**phb, Prohibitin in Salmo salar**

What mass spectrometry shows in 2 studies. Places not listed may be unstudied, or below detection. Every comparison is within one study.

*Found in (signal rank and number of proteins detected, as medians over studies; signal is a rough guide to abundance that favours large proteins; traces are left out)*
telencephalon  #160 of 9700 (1 study)
cerebellum  #160 of 9300 (1 study)
optic tectum  #170 of 9400 (1 study)
medulla oblongata  #200 of 9100 (1 study)
pituitary gland  #660 of 9400 (1 study)
skin mucus  #600 of 860 (1 study)